== RPS8 (40S ribosomal protein S8), Canis lupus ==

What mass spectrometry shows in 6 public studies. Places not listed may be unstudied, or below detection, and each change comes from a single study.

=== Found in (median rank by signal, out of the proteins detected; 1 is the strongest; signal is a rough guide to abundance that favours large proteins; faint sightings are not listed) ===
• endothelial colony-forming cells	rank 130 of 7200 (1 study)
• mammary tumor	rank 770 of 2000 (1 study)

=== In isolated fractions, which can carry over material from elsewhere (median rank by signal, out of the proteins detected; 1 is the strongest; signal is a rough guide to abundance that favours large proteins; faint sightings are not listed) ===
• dog uterine stromal cells, extracellular vesicles	rank 17 of 2200 (1 study)
• duodenum, mucus	rank 200 of 3300 (1 study)
• jejunum, mucus	rank 220 of 3500 (1 study)
• cecum, mucus	rank 210 of 2700 (1 study)
• distal colon, mucus	rank 260 of 3600 (1 study)
• ileum, mucus	rank 250 of 3100 (1 study)
• proximal colon, mucus	rank 270 of 3200 (1 study)
• MDCK cells, extracellular vesicles	rank 130 of 680 (2 studies)